Female Drosophila melanogaster gut proteome 16 h after oral Pseudomonas entomophila infection versus sucrose-fed controls [1-196 of 2165]

Adult female fruit flies were fed either the entomopathogenic bacterium Pseudomonas entomophila or sucrose alone, and whole guts were dissected 16 hours later, with 30 guts pooled per sample. In females this infection blocks defecation, so the pathogen persists and many flies die. Gut tissue at this stage is therefore severely stressed and damaged.

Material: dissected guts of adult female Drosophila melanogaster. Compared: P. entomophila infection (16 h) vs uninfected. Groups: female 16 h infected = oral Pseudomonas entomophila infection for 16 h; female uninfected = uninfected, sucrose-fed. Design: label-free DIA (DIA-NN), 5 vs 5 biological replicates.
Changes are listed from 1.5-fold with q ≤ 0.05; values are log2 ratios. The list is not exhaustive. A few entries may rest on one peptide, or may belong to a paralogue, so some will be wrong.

Of 4686 proteins compared, 1139 were higher and 1026 lower in “female 16 h infected” than in “female uninfected”.

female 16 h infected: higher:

| gene | protein | matched species | log2 fold change |
| --- | --- | --- | --- |
| PGRP-SB1 | Peptidoglycan-recognition protein SB1 | Drosophila melanogaster | +5.0 |
| Act5C | Actin-5C | Drosophila melanogaster | +3.6 |
| Dmel\CG11891 | AT27361p | Drosophila melanogaster | +3.6 |
| fon | Fondue, isoform B | Drosophila melanogaster | +3.3 |
| Dmel\CG12896 | 1-Cys peroxiredoxin | Drosophila melanogaster | +3.2 |
| Dmel\CG7182 | LD21269p | Drosophila melanogaster | +3.1 |
| GstD7/GstD4/GstD2 | Glutathione S-transferase D7 | Drosophila melanogaster | +3.1 |
| GstD2 | Glutathione S-transferase D2 | Drosophila melanogaster | +2.9 |
| Chchd2 | Coiled-coil-helix-coiled-coil-helix domain containing 2, isoform A | Drosophila melanogaster | +2.8 |
| betaTub97EF | Tubulin beta chain | Drosophila melanogaster | +2.6 |
| Dmel\CG1246 | RE02644p | Drosophila melanogaster | +2.5 |
| Hsp68/Hsc70-2/Hsc70-4/… | Heat shock protein 68 | Drosophila melanogaster | +2.5 |
| BG:DS07851.4 | DUF3472 domain-containing protein | Drosophila melanogaster | +2.5 |
| Pdp | GM14286p | Drosophila melanogaster | +2.5 |
| GstD4 | Glutathione S-transferase D4 | Drosophila melanogaster | +2.5 |
| fau | Protein anoxia up-regulated | Drosophila melanogaster | +2.4 |
| Ufm1 | Ubiquitin-fold modifier 1 | Drosophila melanogaster | +2.4 |
| Mf | Mf5 protein | Drosophila melanogaster | +2.4 |
| ND-ACP | Acyl carrier protein, mitochondrial | Drosophila melanogaster | +2.4 |
| Dmel\CG43085 | HDC10707 | Drosophila melanogaster | +2.3 |
| BuGZ | Bub3 interacting GLEBS and zinc finger domain protein, isoform F | Drosophila melanogaster | +2.3 |
| rpsF | Small ribosomal subunit protein bS6 | Pseudomonas entomophila | +2.2 |
| CG15675 | GM01014p | Drosophila melanogaster | +2.2 |
| TotM | Protein Turandot M | Drosophila melanogaster | +2.2 |
| betaTub56D | Tubulin beta-1 chain | Drosophila melanogaster | +2.2 |
| Dmel\CG2187 | Uncharacterized protein D3-100EF | Drosophila melanogaster | +2.2 |
| Dmel\CG7632 | SD17025p | Drosophila melanogaster | +2.2 |
| Dmel\CG16826 | Uncharacterized protein, isoform A | Drosophila melanogaster | +2.1 |
| mRpL50 | 39S ribosomal protein L50, mitochondrial | Drosophila melanogaster | +2.1 |
| Hsc70-4 | Heat shock 70 kDa protein cognate 4 | Drosophila melanogaster | +2.1 |
| Uba1 | E1 ubiquitin-activating enzyme | Drosophila melanogaster | +2.1 |
| P5cr | Pyrroline-5-carboxylate reductase | Drosophila melanogaster | +2.1 |
| Hsc70-1 | Heat shock 70 kDa protein cognate 1 | Drosophila melanogaster | +2.1 |
| Tsf1 | Transferrin | Drosophila melanogaster | +2.1 |
| p38a | Mitogen-activated protein kinase p38a | Drosophila melanogaster | +2.1 |
| Spn43Ab | FI01422p | Drosophila melanogaster | +2.1 |
| PCNA | Proliferating cell nuclear antigen | Drosophila melanogaster | +2.0 |
| Karybeta3 | FI07923p | Drosophila melanogaster | +2.0 |
| Dbct | Dihydrolipoamide acetyltransferase component of pyruvate dehydrogenase complex | Drosophila melanogaster | +2.0 |
| eIF3f1 | Eukaryotic translation initiation factor 3 subunit F-1 | Drosophila melanogaster | +2.0 |
| Glt | Glutactin | Drosophila melanogaster | +2.0 |
| aru | Arouser, isoform A | Drosophila melanogaster | +2.0 |
| mRpS34 | Mitochondrial ribosomal protein S34 | Drosophila melanogaster | +2.0 |
| Nph | GEO09167p1 | Drosophila melanogaster | +2.0 |
| Dmel\CG2519 | LD36006p | Drosophila melanogaster | +2.0 |
| ATPsynbeta | ATP synthase subunit beta, mitochondrial | Drosophila melanogaster | +2.0 |
| HLH4C | Helix loop helix protein 4C, isoform B | Drosophila melanogaster | +2.0 |
| EMC8-9 | ER membrane protein complex subunit 8/9 homolog | Drosophila melanogaster | +2.0 |
| Dmel\CG4390 | S-formylglutathione hydrolase | Drosophila melanogaster | +2.0 |

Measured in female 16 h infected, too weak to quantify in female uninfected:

| gene | protein name | organism | replicates detected |
| --- | --- | --- | --- |
| mnl | Monalysin | Pseudomonas entomophila | 5/5 |
| rplU | Large ribosomal subunit protein bL21 | Pseudomonas entomophila | 5/5 |
| groEL | Chaperonin GroEL | Pseudomonas entomophila | 5/5 |
| tsf | Elongation factor Ts | Pseudomonas entomophila | 5/5 |
| rplR | Large ribosomal subunit protein uL18 | Pseudomonas entomophila | 5/5 |
| rplP | Large ribosomal subunit protein uL16 | Pseudomonas entomophila | 5/5 |
| Dmel\CG3868 | Uncharacterized protein | Drosophila melanogaster | 5/5 |
| rpsC | Small ribosomal subunit protein uS3 | Pseudomonas entomophila | 5/5 |
| rplB | Large ribosomal subunit protein uL2 | Pseudomonas entomophila | 5/5 |
| rplO | Large ribosomal subunit protein uL15 | Pseudomonas entomophila | 5/5 |
| rplN | Large ribosomal subunit protein uL14 | Pseudomonas entomophila | 5/5 |
| ilvC | Ketol-acid reductoisomerase (NADP(+)) | Pseudomonas entomophila | 5/5 |
| ndk | Nucleoside diphosphate kinase | Pseudomonas entomophila | 5/5 |
| rpsM | Small ribosomal subunit protein uS13 | Pseudomonas entomophila | 5/5 |
| rplT | Large ribosomal subunit protein bL20 | Pseudomonas entomophila | 5/5 |
| rplE | Large ribosomal subunit protein uL5 | Pseudomonas entomophila | 5/5 |
| efp | Elongation factor P | Pseudomonas entomophila | 5/5 |
| rplW | Large ribosomal subunit protein uL23 | Pseudomonas entomophila | 5/5 |
| rplJ | Large ribosomal subunit protein uL10 | Pseudomonas entomophila | 5/5 |
| guaA | GMP synthase [glutamine-hydrolyzing] | Pseudomonas entomophila | 5/5 |
| rplQ | Large ribosomal subunit protein bL17 | Pseudomonas entomophila | 5/5 |
| rpsK | Small ribosomal subunit protein uS11 | Pseudomonas entomophila | 5/5 |
| rpsR | Small ribosomal subunit protein bS18 | Pseudomonas entomophila | 5/5 |
| rplS | Large ribosomal subunit protein bL19 | Pseudomonas entomophila | 5/5 |
| rpsN | Small ribosomal subunit protein uS14 | Pseudomonas entomophila | 5/5 |
| rpsI | Small ribosomal subunit protein uS9 | Pseudomonas entomophila | 5/5 |
| rpsP | Small ribosomal subunit protein bS16 | Pseudomonas entomophila | 5/5 |
| rplC | Large ribosomal subunit protein uL3 | Pseudomonas entomophila | 5/5 |
| rplY | Large ribosomal subunit protein bL25 | Pseudomonas entomophila | 5/5 |
| rpsL | Small ribosomal subunit protein uS12 | Pseudomonas entomophila | 5/5 |
| rplL | Large ribosomal subunit protein bL12 | Pseudomonas entomophila | 5/5 |
| Rich | Guanine nucleotide exchange factor subunit Rich | Drosophila melanogaster | 5/5 |
| rpsT | Small ribosomal subunit protein bS20 | Pseudomonas entomophila | 5/5 |
| rplK | Large ribosomal subunit protein uL11 | Pseudomonas entomophila | 5/5 |
| rpsG | Small ribosomal subunit protein uS7 | Pseudomonas entomophila | 5/5 |
| rplF | Large ribosomal subunit protein uL6 | Pseudomonas entomophila | 5/5 |
| rplM | Large ribosomal subunit protein uL13 | Pseudomonas entomophila | 5/5 |
| rpsO | Small ribosomal subunit protein uS15 | Pseudomonas entomophila | 5/5 |
| tal | Transaldolase | Pseudomonas entomophila | 5/5 |
| ahcY | Adenosylhomocysteinase | Pseudomonas entomophila | 5/5 |
| ribH | 6,7-dimethyl-8-ribityllumazine synthase | Pseudomonas entomophila | 5/5 |
| atpD | ATP synthase subunit beta | Pseudomonas entomophila | 5/5 |
| rpsS | Small ribosomal subunit protein uS19 | Pseudomonas entomophila | 5/5 |
| PSEEN4469 | Nucleotide-binding protein PSEEN4469 | Pseudomonas entomophila | 5/5 |
| fabA | 3-hydroxydecanoyl-[acyl-carrier-protein] dehydratase | Pseudomonas entomophila | 5/5 |
| hutU | Urocanate hydratase | Pseudomonas entomophila | 5/5 |
| rpoA | DNA-directed RNA polymerase subunit alpha | Pseudomonas entomophila | 5/5 |
| tig | Trigger factor | Pseudomonas entomophila | 5/5 |
| rpoC | DNA-directed RNA polymerase subunit beta' | Pseudomonas entomophila | 5/5 |

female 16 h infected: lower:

| gene name | protein | log2 fold change |
| --- | --- | --- |
| Jon25Biii | Jonah 25Biii | -6.0 |
| yip7 | Machete | -5.7 |
| Jon65Aiv | Jonah 65Aiv | -5.5 |
| Jon65Aiii | Uncharacterized protein, isoform A | -5.4 |
| Jon25Bii | Jonah 25Bii, isoform A | -5.2 |
| Jon25Bi | Jonah 25Bi | -4.9 |
| CG17633 | Zinc carboxypeptidase A 1 | -4.8 |
| epsilonTry | Trypsin epsilon | -4.7 |
| betaTry | Trypsin beta | -4.5 |
| anon-WO0140519.63 | RH58587p | -4.5 |
| Dmel\CG7542 | AT07769p | -4.5 |
| Dmel\CG8562 | FI02848p | -4.4 |
| Jon44E | Jonah 44E, isoform A | -4.4 |
| Dmel\CG10472 | RE65433p | -4.3 |
| alphaTry | Trypsin alpha | -4.3 |
| gce | Germ cell-expressed bHLH-PAS, isoform C | -4.2 |
| Dmel\CG5107 | GH01257p | -4.2 |
| Dmel\CG3984 | Uncharacterized protein | -4.1 |
| zetaTry | Trypsin zeta | -4.1 |
| LManV | Alpha-mannosidase | -4.0 |
| lambdaTry | LambdaTry | -3.9 |
| Col4a1 | Collagen alpha-1(IV) chain | -3.8 |
| Dmel\CG16775 | DUF3421 domain-containing protein | -3.6 |
| LManIII | Alpha-mannosidase | -3.5 |
| Dmel\CG5506 | LP12049p | -3.5 |
| Jon65Ai | Jonah 65Aii | -3.5 |
| LManII | Alpha-mannosidase | -3.4 |
| CDase | Neutral ceramidase | -3.3 |
| Dmel\CG18180 | Peptidase S1 domain-containing protein | -3.3 |
| Dmel\CG8560 | GH20109p | -3.3 |
| Dmel\CG30195 | GEO07239p1 | -3.2 |
| Dmel\CG10911 | RE12410p | -3.2 |
| Fer1HCH | Ferritin | -3.2 |
| Dmel\CG18585 | Zinc carboxypeptidase A 1 | -3.2 |
| Dmel\CG9896 | RE45066p | -3.2 |
| Alp6 | Alkaline phosphatase | -3.2 |
| Dmel\CG9825 | Putative inorganic phosphate cotransporter | -3.2 |
| Mal-A4 | Alpha-glucosidase | -3.1 |
| Mal-A3 | Maltase A3 | -3.1 |
| LManVI | Alpha-mannosidase | -3.1 |
| crq | Protein croquemort | -3.0 |
| Dmel\CG34026 | GEO11136p1 | -3.0 |
| CT14230 | DUF753 domain-containing protein | -3.0 |
| Mal-A7 | Alpha-glucosidase | -3.0 |
| Dmel\CG11034 | Venom dipeptidyl peptidase 4 | -3.0 |
| Dmel\CG18493 | Serine protease K12H4.7 | -3.0 |
| Dmel\CG13492 | DUF753 domain-containing protein | -3.0 |
| Dmel\CG4653 | Peptidase S1 domain-containing protein | -2.9 |
| sphe | trypsin | -2.9 |

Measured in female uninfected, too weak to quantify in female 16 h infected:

| gene | protein | replicates detected |
| --- | --- | --- |
| Dmel\CG5767 | DUF725 domain-containing protein | 5/5 |
| Jon66Ci | Jonah 66Ci | 5/5 |
| BcDNA:LP05863 | LP05863p | 5/5 |
| CG11673 | Uncharacterized protein | 5/5 |
| CT25774 | CG8997 protein | 5/5 |
| Dmel\CG3739 | Serine protease K12H4.7 | 5/5 |
| Dmel\CG9394 | Glycerophosphocholine phosphodiesterase | 5/5 |
| deltaTry/gammaTry/CG30031 | Trypsin delta | 5/5 |
| Jon65Aii | Jonah 65Aii | 5/5 |
| Jon99Fi | Jonah 99Fi | 5/5 |
| anon-WO0140519.73 | CG7953 protein | 5/5 |
| Dmel\CG4835 | Chitin-binding type-2 domain-containing protein | 5/5 |
| LManIV | Alpha-mannosidase | 5/5 |
| Spn28F | Serpin 28F | 4/5 |
| SdhD | Succinate dehydrogenase [ubiquinone] cytochrome b small subunit, mitochondrial | 5/5 |
| SP103 | Peptidase S1 domain-containing protein | 5/5 |
| thetaTry | Trypsin theta | 5/5 |
| CG18415 | Peptidase_M14 domain-containing protein | 5/5 |
| Npc2d | Niemann-Pick type C-2d | 5/5 |
| mRpL52 | Large ribosomal subunit protein mL52 | 5/5 |
| EG:34F3.5 | EG:34F3.5 protein | 5/5 |
| Dmel\CG17493 | Uncharacterized protein, isoform B | 5/5 |
| Dmel\CG42397 | HDC09735 | 5/5 |
| LP05416 | CG7916 protein | 5/5 |
| Dmel\CG15773 | Uncharacterized protein, isoform A | 5/5 |
| Ag5r2 | Antigen 5-related 2 | 5/5 |
| Gle1 | mRNA export factor Gle1 | 5/5 |
| CAH7 | Carbonic anhydrase | 5/5 |
| BcDNA:RE30049 | RE30049p | 5/5 |
| Eglp2 | Entomoglyceroporin 2, isoform C | 5/5 |
| Dmel\CG6283 | RE56633p | 5/5 |
| anon-WO0140519.112 | Peptidase S1 domain-containing protein | 5/5 |
| rtet | BcDNA.LD28419 | 5/5 |
| BG:BACR44L22.2 | Metalloendopeptidase | 5/5 |
| CG8745 | Alanine--glyoxylate aminotransferase 2-like | 5/5 |
| Ser8 | trypsin | 5/5 |
| cue | Protein cueball | 5/5 |
| alpha-Est8 | Carboxylic ester hydrolase | 4/5 |
| Acbp4 | Acyl-CoA binding protein 4 | 5/5 |
| DS00941.11 | CG33306 protein | 5/5 |
| Rcd5 | GH01794p | 4/5 |
| Dmel\CG33012 | Peptidase_M28 domain-containing protein | 5/5 |
| Tsp29Fb | Tetraspanin | 5/5 |
| Dmel\CG8299 | Peptidase S1 domain-containing protein | 5/5 |
| lbk | Lambik | 4/5 |
| Rpp20 | Ribonuclease P protein subunit p20 | 4/5 |
| Dmel\CG10182 | RE58966p | 5/5 |
| Npc2f | LP08842p | 5/5 |
| MsrA | Peptide methionine sulfoxide reductase | 4/5 |

The bacterial pore-forming toxin monalysin and many P. entomophila ribosomal proteins are detected only in infected guts and come from the pathogen itself. Host stress and immune proteins rise, including PGRP-SB1, delta-class glutathione S-transferases, Turandot M and a 1-cys peroxiredoxin, while digestive trypsins, Jonah proteases and lysosomal alpha-mannosidases fall steeply. Because so much of the proteome shifts, part of the change may reflect epithelial damage and loss of cells rather than regulation within surviving cells.